**Damage-control phosphatase ARMT1 (armt1) in Danio rerio**

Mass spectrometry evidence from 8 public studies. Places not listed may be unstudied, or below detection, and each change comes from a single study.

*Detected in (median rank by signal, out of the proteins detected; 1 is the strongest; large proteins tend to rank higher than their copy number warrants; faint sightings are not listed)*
• PAC2 cells: no. 860 of 6400 (1 study)
• retina: no. 530 of 1300 (1 study)
• brain: no. 510 of 800 (1 study)
• larval trunk: no. 2700 of 5700 (1 study)
• embryo: no. 2900 of 5700 (2 studies, 1300 to 4500)
• liver: no. 3200 of 5200 (1 study)
• atrium: no. 3500 of 5300 (1 study)
• ventricle: no. 3400 of 5000 (1 study)